## Macaca fascicularis PSMD10 Proteasome 26S subunit, non-ATPase 10

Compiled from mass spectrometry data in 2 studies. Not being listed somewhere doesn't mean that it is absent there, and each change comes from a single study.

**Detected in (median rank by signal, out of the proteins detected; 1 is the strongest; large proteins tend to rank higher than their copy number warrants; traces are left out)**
- spinal cord | #1500 of 5200 (1 study)
- cerebral cortex | #2100 of 5300 (1 study)
- liver | #1900 of 4300 (1 study)